Proteins co-immunoprecipitated with DBT from hearts of mitolnc-deficient mice

Mitolnc is a nuclear-encoded long non-coding RNA found in heart mitochondria, where it binds the branched-chain ketoacid dehydrogenase (BCKDH) complex and raises its activity. DBT, the lipoamide acyltransferase core of BCKDH, was immunoprecipitated from heart lysates of mice lacking mitolnc and compared with a control IgG precipitation. This tests whether the complex still assembles without the RNA.

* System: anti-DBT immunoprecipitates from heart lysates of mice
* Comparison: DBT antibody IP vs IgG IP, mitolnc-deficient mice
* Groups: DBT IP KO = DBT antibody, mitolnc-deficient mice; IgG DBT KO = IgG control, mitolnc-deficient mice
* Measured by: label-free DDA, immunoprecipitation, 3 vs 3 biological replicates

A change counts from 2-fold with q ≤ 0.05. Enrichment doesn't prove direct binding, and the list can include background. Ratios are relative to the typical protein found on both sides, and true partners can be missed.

Of 828 proteins compared, 6 were enriched.

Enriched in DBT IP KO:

| gene | name | factor | consistent replicates |
| --- | --- | --- | --- |
| Dbt | Lipoamide acyltransferase component of branched-chain alpha-keto acid dehydrogenase complex, mitochondrial | 850× | 3/3 |
| Bckdhb | 2-oxoisovalerate dehydrogenase subunit beta, mitochondrial | 17× | 3/3 |
| Bckdha | 2-oxoisovalerate dehydrogenase subunit alpha, mitochondrial | 17× | 3/3 |
| Trap1 | Heat shock protein 75 kDa, mitochondrial | 6.8× | 3/3 |
| Bckdk | Branched-chain alpha-ketoacid dehydrogenase kinase | 6.1× | 3/3 |

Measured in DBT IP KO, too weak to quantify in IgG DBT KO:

| gene | description | replicates detected |
| --- | --- | --- |
| Ubr5 | E3 ubiquitin-protein ligase UBR5 | 3/3 |

Both E1 subunits, BCKDHA and BCKDHB, and the regulatory kinase BCKDK are enriched together with DBT, so the core of the BCKDH complex still co-purifies in the absence of mitolnc. The mitochondrial chaperone TRAP1 is also enriched.